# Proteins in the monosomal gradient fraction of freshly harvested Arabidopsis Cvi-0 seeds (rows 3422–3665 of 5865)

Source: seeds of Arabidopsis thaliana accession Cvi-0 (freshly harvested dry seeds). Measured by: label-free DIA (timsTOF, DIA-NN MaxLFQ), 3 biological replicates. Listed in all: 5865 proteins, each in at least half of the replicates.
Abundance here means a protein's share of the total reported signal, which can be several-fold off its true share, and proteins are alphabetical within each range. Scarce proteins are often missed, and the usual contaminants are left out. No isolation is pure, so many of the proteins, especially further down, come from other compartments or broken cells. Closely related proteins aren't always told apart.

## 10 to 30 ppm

| gene | protein name | known location |
| --- | --- | --- |
| AAE15 | Long-chain-fatty-acid--[acyl-carrier-protein] ligase AEE15, chloroplastic | plastid and chloroplast |
| AAE2 | Isovalerate--CoA ligase AAE2 |  |
| AAP1 | Amino acid permease 1 | cell membrane |
| ABCB25 | ABC transporter B family member 25, mitochondrial | mitochondrion |
| ABCD1 | ABC transporter D family member 1 | peroxisome and glyoxysome membrane |
| ABCI8 | Iron-sulfur cluster assembly SufBD family protein ABCI8, chloroplastic | plastid and chloroplast |
| AGO2 | Protein argonaute 2 |  |
| AHASS1 | Acetolactate synthase small subunit 1, chloroplastic | plastid and chloroplast |
| AIG2LC | AIG2-like protein C |  |
| AKR2A | Ankyrin repeat domain-containing protein 2A | cytoplasm and nucleus |
| ALA2 | Phospholipid-transporting ATPase 2 | endoplasmic reticulum and prevacuolar compartment membrane |
| ALDH3F1 | Aldehyde dehydrogenase family 3 member F1 |  |
| ALG11 | GDP-Man:Man(3)GlcNAc(2)-PP-Dol alpha-1,2-mannosyltransferase | endoplasmic reticulum |
| ALKBH1C | DNA N(6)-methyladenine demethylase ALKBH1C | nucleus and cytoplasm |
| APS2 | ATP sulfurylase 2 | plastid and chloroplast |
| APY1 | Apyrase 1 | Golgi and membrane |
| AR401 | Protein-lysine N-methyltransferase At1g66680 |  |
| At1g01180 | S-adenosyl-L-methionine-dependent methyltransferases superfamily protein |  |
| At1g08700 | Presenilin-like protein At1g08700 | endoplasmic reticulum and Golgi |
| At1g10490 | RNA cytidine acetyltransferase 1 | nucleus and nucleolus |
| At1g14710 | Hydroxyproline-rich glycoprotein family protein |  |
| At1g19710 | At1g19710 |  |
| At1g26460 | Pentatricopeptide repeat-containing protein At1g26460, mitochondrial | mitochondrion |
| At1g30240 | Proline-, glutamic acid/leucine-rich protein |  |
| At1g36280 | Adenylosuccinate lyase |  |
| At1g44960 | SNARE associated Golgi protein family |  |
| At1g55980 | FAD/NAD(P)-binding oxidoreductase family protein |  |
| At1g64430 | Pentatricopeptide repeat (PPR) superfamily protein |  |
| At1g65560 | Zinc-binding dehydrogenase family protein |  |
| At1g66130 | NAD(P)-binding Rossmann-fold superfamily protein |  |
| At1g72175 | E3 ubiquitin-protein ligase RNF170 |  |
| At1g75140 | Uncharacterized membrane protein At1g75140 | membrane |
| At2g12400 | Plasma membrane fusion protein |  |
| At2g19790 | AP-4 complex subunit sigma | Golgi and membrane |
| At2g25770 | At2g25770 |  |
| At2g32600 | At2g32600/T26B15.16 |  |
| At2g34810 | Berberine bridge enzyme-like 16 | secreted and cell wall |
| At2g36670 | Eukaryotic aspartyl protease family protein |  |
| At2g39580 | Zinc finger C3H1 domain protein |  |
| At2g43180 | Phosphoenolpyruvate carboxylase family protein |  |
| At2g43780 | Cytochrome oxidase assembly protein |  |
| At2g44760 | Dihydroorotate dehydrogenase (DUF3598) |  |
| At2g45300 | 3-phosphoshikimate 1-carboxyvinyltransferase, chloroplastic | plastid and chloroplast |
| At2g46060 | Transmembrane protein-like protein |  |
| At3g01520 | Universal stress protein A-like protein |  |
| At3g05675 | BTB/POZ domain-containing protein At3g05675 |  |
| At3g06530 | Uncharacterized protein At3g06530 | nucleus and nucleolus |
| At3g10130 | Heme-binding-like protein At3g10130, chloroplastic | plastid and chloroplast |
| At3g10250 | AT3G10250 protein |  |
| At3g11620 | Alpha/beta-Hydrolases superfamily protein |  |
| At3g17130 | Plant invertase/pectin methylesterase inhibitor superfamily protein |  |
| At3g19240 | Dem protein |  |
| At3g28760 | 3-dehydroquinate synthase |  |
| At3g45770 | Enoyl-[acyl-carrier-protein] reductase, mitochondrial | mitochondrion |
| At3g49470 | Nascent polypeptide-associated complex subunit alpha-like protein 2 |  |
| At3g51250 | Senescence/dehydration-associated protein At3g51250 |  |
| At3g55600 | At3g55600 |  |
| At3g62110 | AT3g62110 |  |
| At4g03010 | Leucine-rich repeat family protein |  |
| At4g08960 | Serine/threonine-protein phosphatase 2A activator |  |
| At4g09520 | Cofactor-independent phosphoglycerate mutase |  |
| At4g11860 | FAM63A-like protein (DUF544) |  |
| At4g13160 | At4g13160 |  |
| At4g13730 | Ypt/Rab-GAP domain of gyp1p superfamily protein |  |
| At4g20820 | Berberine bridge enzyme-like 18 | secreted and cell wall |
| At4g22110 | Alcohol dehydrogenase-like 5 | cytoplasm |
| At4g30990 | ARM repeat superfamily protein |  |
| At4g31140 | Glucan endo-1,3-beta-glucosidase 5 | cell membrane |
| At4g32930 | Uncharacterized protein |  |
| At4g33640 | Costars family protein At4g33640 |  |
| At4g35850 | Pentatricopeptide repeat-containing protein At4g35850, mitochondrial | mitochondrion |
| At4g38040 | Exostosin family protein |  |
| At4g38760 | Nucleoporin (DUF3414) |  |
| At5g04520 | 3-oxoacyl-[acyl-carrier-protein] synthase-like protein |  |
| At5g13260 | Myosin |  |
| At5g24760 | Alcohol dehydrogenase-like 6 | cytoplasm |
| At5g26734 | AT5G26740 protein |  |
| At5g37710 | Alpha/beta-Hydrolases superfamily protein |  |
| At5g42250 | Alcohol dehydrogenase-like 7 | cytoplasm |
| AT5G42660.1 | AT5g42660/MJB21_3 |  |
| At5g48680 | At5g48680 |  |
| At5g48960 | HAD-superfamily hydrolase, subfamily IG, 5'-nucleotidase |  |
| At5g52190 | At5g52190 |  |
| ATG3 | Autophagy-related protein 3 | cytoplasm |
| ATG6 | Beclin-1-like protein | cytoplasm and cytoskeleton |
| ATG7 | Ubiquitin-like modifier-activating enzyme atg7 |  |
| B''ALPHA | Serine/threonine protein phosphatase 2A regulatory subunit B''alpha |  |
| BET12 | Bet1-like SNARE 1-2 | Golgi and endoplasmic reticulum |
| BGLU16 | Beta-glucosidase 16 |  |
| CALS11/CALS12 | Callose synthase 11 | cell membrane |
| CAMTA5 | Calmodulin-binding transcription activator 5 | nucleus |
| CCR4-1 | Carbon catabolite repressor protein 4 homolog 1 | nucleus and cytoplasm |
| CGR3 | Probable pectin methylesterase CGR3 | Golgi |
| ChlADR2 | NADPH-dependent aldehyde reductase 2, chloroplastic | plastid and chloroplast |
| CHR12 | Probable ATP-dependent DNA helicase CHR12 | nucleus |
| CML50 | Probable calcium-binding protein CML50 |  |
| CRCK3 | Calmodulin-binding receptor-like cytoplasmic kinase 3 | cytoplasm |
| CUTA | Protein CutA, chloroplastic | plastid and chloroplast |
| CYP18-2 | Peptidyl-prolyl cis-trans isomerase CYP18-2 | cytoplasm |
| CYP71B34 | Cytochrome P450 71B34 | membrane |
| CYP71B6 | Cytochrome P450 71B6 | membrane |
| CYP96A11 | Cytochrome P450, family 96, subfamily A, polypeptide 11 |  |
| CYP96A12 | AT4g39510/F23K16_140 |  |
| CYS1 | Cysteine proteinase inhibitor 1 |  |
| DAPB1 | 4-hydroxy-tetrahydrodipicolinate reductase 1, chloroplastic | plastid and chloroplast |
| DEGP5 | Protease Do-like 5, chloroplastic | plastid and chloroplast |
| DEGP7 | Protease Do-like 7 | cytoplasm |
| DHNAT1 | 1,4-dihydroxy-2-naphthoyl-CoA thioesterase 1 | peroxisome |
| DL4410C | 2-oxoglutarate (2OG) and Fe(II)-dependent oxygenase superfamily protein |  |
| DREB2D | Dehydration-responsive element-binding protein 2D | nucleus |
| DTC | Mitochondrial dicarboxylate/tricarboxylate transporter DTC | mitochondrion |
| ELP2 | Elongator complex protein 2 | cytoplasm and nucleus |
| EMB1793 | At1g76060 |  |
| EMB2004 | RNI-like superfamily protein |  |
| EMB2799 | NAD(P)-binding Rossmann-fold superfamily protein |  |
| ERD14 | Dehydrin ERD14 |  |
| F13I12.50 | At3g47000 |  |
| F1P2.180 | Phosphatidate cytidylyltransferase, mitochondrial |  |
| FIP37 | FKBP12-interacting protein of 37 kDa | nucleus and nucleoplasm |
| G6PD2 | Glucose-6-phosphate 1-dehydrogenase 2, chloroplastic | plastid and chloroplast |
| GB210 | Nuclear pore complex protein GP210 | nucleus and nuclear pore complex |
| GCL1 | LanC-like protein GCL1 |  |
| GCP3 | Gamma-tubulin complex component 3 | cytoplasm and cytoskeleton |
| GGT1 | Glutathione hydrolase 1 | secreted and extracellular space |
| GNL1 | ARF guanine-nucleotide exchange factor GNL1 | cytoplasm and cytosol |
| GNT2 | Alpha-1,6-mannosyl-glycoprotein 2-beta-N-acetylglucosaminyltransferase | Golgi |
| GPT | UDP-N-acetylglucosamine--dolichyl-phosphate N-acetylglucosaminephosphotransferase |  |
| GPT1 | Glucose-6-phosphate/phosphate translocator 1, chloroplastic | plastid and chloroplast |
| GPX3 | Probable glutathione peroxidase 3, mitochondrial | mitochondrion |
| GPX8 | Probable glutathione peroxidase 8 |  |
| HCS1 | Biotin--protein ligase 1, chloroplastic | plastid and chloroplast |
| HIPP07 | Heavy metal-associated isoprenylated plant protein 7 |  |
| HISN2 | Histidine biosynthesis bifunctional protein hisIE, chloroplastic | plastid and chloroplast |
| HSP22.0 | 22.0 kDa heat shock protein | endoplasmic reticulum |
| IMK2 | Probably inactive leucine-rich repeat receptor-like protein kinase IMK2 | cell membrane |
| ISPH | 4-hydroxy-3-methylbut-2-enyl diphosphate reductase, chloroplastic | plastid and chloroplast |
| ISTL1 | Regulator of Vps4 activity in the MVB pathway protein |  |
| KELP | RNA polymerase II transcriptional coactivator KELP | nucleus |
| LSMT-L | [Fructose-bisphosphate aldolase]-lysine N-methyltransferase, chloroplastic | plastid and chloroplast |
| LTP3 | Non-specific lipid-transfer protein 3 |  |
| LYK5 | Protein LYK5 | cell membrane |
| MAEA | Protein MAEA homolog | cytoplasm |
| MAG2 | RINT1-like protein MAG2 | endoplasmic reticulum |
| MAG5 | Protein transport protein SEC16A homolog | Golgi and endoplasmic reticulum |
| MAN5 | Mannan endo-1,4-beta-mannosidase 5 | secreted |
| MBF1C | Multiprotein-bridging factor 1c | nucleus and nucleolus |
| MBL20.10 | LETM1-like protein |  |
| MED17 | Mediator of RNA polymerase II transcription subunit 17 | nucleus |
| MED23 | Mediator of RNA polymerase II transcription subunit 23 | nucleus |
| MED25 | Mediator of RNA polymerase II transcription subunit 25 | nucleus |
| MES9 | Methylesterase 9 |  |
| MIND1 | Septum site-determining protein minD homolog, chloroplastic | plastid and chloroplast |
| MIP3 | Sec1 family domain-containing protein MIP3 | endoplasmic reticulum |
| MNC17.8 | Proline-rich extensin-like family protein |  |
| MNS2 | Mannosyl-oligosaccharide 1,2-alpha-mannosidase MNS2 | Golgi |
| MSI2 | WD-40 repeat-containing protein MSI2 | nucleus |
| MTA | N(6)-adenosine-methyltransferase MT-A70-like | nucleus |
| MUA22.12 | Major facilitator superfamily protein |  |
| MUF9.21 | RING/U-box superfamily protein |  |
| NAD-ME1 | NAD-dependent malic enzyme 1, mitochondrial | mitochondrion |
| NADP-ME4 | NADP-dependent malic enzyme 4, chloroplastic | plastid and chloroplast |
| NAR1 | Protein NAR1 | nucleus and cytoplasm |
| NAT6 | Nucleobase-ascorbate transporter 6 | membrane |
| NCER2 | Neutral ceramidase 2 | secreted and endoplasmic reticulum |
| ND2 | NADH-ubiquinone oxidoreductase chain 2 | mitochondrion |
| NF-YC11 | At3g12480/MQC3.32 |  |
| NOC3 | Nucleolar complex-associated protein 3 | nucleus and nucleolus |
| NPF3.1 | Protein NRT1/ PTR FAMILY 3.1 | membrane |
| NUDT1 | Nudix hydrolase 1 | cytoplasm |
| OFUT31 | O-fucosyltransferase 31 | membrane |
| ORP3C | Oxysterol-binding protein-related protein 3C |  |
| OSB4 | Protein OSB4, chloroplastic | plastid and chloroplast |
| OXR3 | Similarity to unknown protein |  |
| PAP12 | Probable plastid-lipid-associated protein 12, chloroplastic | plastid and chloroplast |
| PAT13 | Probable protein S-acyltransferase 13 | cell membrane and cytoplasmic vesicle membrane |
| PCS1 | Glutathione gamma-glutamylcysteinyltransferase 1 |  |
| PEX4 | Protein PEROXIN-4 | peroxisome |
| PGIP1 | Polygalacturonase inhibitor 1 | secreted and cell wall |
| PGLP1A/PGLP1B | Phosphoglycolate phosphatase 1A, chloroplastic | plastid and chloroplast |
| PGPS2 | CDP-diacylglycerol--glycerol-3-phosphate 3-phosphatidyltransferase 2 | microsome membrane and endoplasmic reticulum |
| PK3 | non-specific serine/threonine protein kinase |  |
| PLMT | Phosphatidyl-N-methylethanolamine N-methyltransferase | endoplasmic reticulum |
| PNC1 | Peroxisomal adenine nucleotide carrier 1 | peroxisome |
| PP2A5 | Serine/threonine-protein phosphatase PP2A-5 catalytic subunit | cytoplasm and cytosol |
| psaA | Photosystem I P700 chlorophyll a apoprotein A1 | plastid and chloroplast |
| psaC | Photosystem I iron-sulfur center | plastid and chloroplast |
| PSB28 | Photosystem II reaction center PSB28 protein, chloroplastic | plastid and chloroplast |
| PSBQ2 | Oxygen-evolving enhancer protein 3-2, chloroplastic | plastid and chloroplast |
| PTI11 | PTI1-like tyrosine-protein kinase 1 | cell membrane |
| PWP2 | Periodic tryptophan protein 2 | nucleus and nucleolus |
| QCT | Glutaminyl-peptide cyclotransferase | endoplasmic reticulum |
| RABA5B | Ras-related protein RABA5b | cell membrane |
| RABA5C/RABA5D | Ras-related protein RABA5c | Golgi and cell membrane |
| RAPTOR1 | Regulatory-associated protein of TOR 1 | cytoplasm |
| RGLG2 | E3 ubiquitin-protein ligase RGLG2 | cell membrane and nucleus |
| RH12 | DEAD-box ATP-dependent RNA helicase 12 | cytoplasm and p-body |
| RH21 | DEAD-box ATP-dependent RNA helicase 21 | cytoplasm and nucleus |
| RIQ1 | Wiskott-aldrich syndrome family protein, putative (DUF1118) |  |
| RNR2A | Ribonucleoside-diphosphate reductase small chain A | cytoplasm |
| RPL31 | Large ribosomal subunit protein bL31c | plastid and chloroplast |
| RPN8B | 26S proteasome non-ATPase regulatory subunit 7 homolog B |  |
| RWA3 | Protein REDUCED WALL ACETYLATION 3 | Golgi |
| SCL5 | Scarecrow-like protein 5 | nucleus |
| SCPL48 | Serine carboxypeptidase-like 48 | secreted |
| SKI2 | DExH-box ATP-dependent RNA helicase DExH11 | cytoplasm |
| SOV | Inactive exonuclease DIS3L2 | cytoplasm |
| SPP3B | Probable sucrose-phosphatase 3b |  |
| SR30 | Serine/arginine-rich splicing factor SR30 | nucleus and nucleoplasm |
| SRK2D/SRK2I | Serine/threonine-protein kinase SRK2D |  |
| SRP14 | Signal recognition particle 14 kDa protein | cytoplasm |
| SSL3 | Protein STRICTOSIDINE SYNTHASE-LIKE 3 | vacuole |
| STIPL1 | Septin and tuftelin-interacting protein 1 homolog 1 | nucleus |
| SUS1 | Sucrose synthase 1 |  |
| SWAP70 | At2g30880/F7F1.9 |  |
| SWI3B | SWI/SNF complex subunit SWI3B | nucleus |
| SYP22 | Syntaxin-22 | prevacuolar compartment membrane and vacuole |
| T20N10_10 | Ribosomal protein L1p/L10e family |  |
| TIC214 | Protein TIC 214 | plastid and chloroplast |
| TIF4A-3 | Eukaryotic initiation factor 4A-3 | cytoplasm |
| TML | At5g57460 |  |
| TPR2 | Topless-related protein 2 | nucleus |
| TPR3 | Topless-related protein 3 | nucleus |
| TRAPPC2 | SNARE-like superfamily protein |  |
| TYRAAT2 | Arogenate dehydrogenase 2, chloroplastic | plastid and chloroplast |
| U1A | U1 small nuclear ribonucleoprotein A | nucleus and nucleolus |
| UGT74D1 | UDP-glycosyltransferase 74D1 |  |
| UGT76E12 | Flavonol 3-O-glucosyltransferase UGT76E12 |  |
| UGT85A3 | UDP-glycosyltransferase 85A3 |  |
| UKL1 | Uridine/cytidine kinase UKL1, chloroplastic | plastid and chloroplast |
| UXT3 | UDP-xylose transporter 3 | Golgi |
| VHA-G1 | V-type proton ATPase subunit G1 | cell membrane and vacuole |
| VIP6 | Protein CTR9 homolog | nucleus |
| VPS35B | Vacuolar protein sorting-associated protein 35B | cytoplasm and endosome membrane |
| VPS39 | Vacuolar sorting protein 39 | cytoplasm and vacuole |
| WDR55 | WD repeat-containing protein 55 | nucleus and cytoplasm |
| WDR5A | COMPASS-like H3K4 histone methylase component WDR5A | nucleus |
| WHY2 | Single-stranded DNA-binding protein WHY2, mitochondrial | mitochondrion |
| WRKY1 | WRKY transcription factor 1 | nucleus |
| WRKY32 | Probable WRKY transcription factor 32 | nucleus |
| XCT | Protein XAP5 CIRCADIAN TIMEKEEPER | nucleus |
| XLT2 | Xyloglucan galactosyltransferase XLT2 | Golgi |
| YLS8 | Thioredoxin-like protein YLS8 |  |
| ZDP | Polynucleotide 3'-phosphatase ZDP | nucleus and nucleoplasm |
| ZFWD2 | Zinc finger CCCH domain-containing protein 63 |  |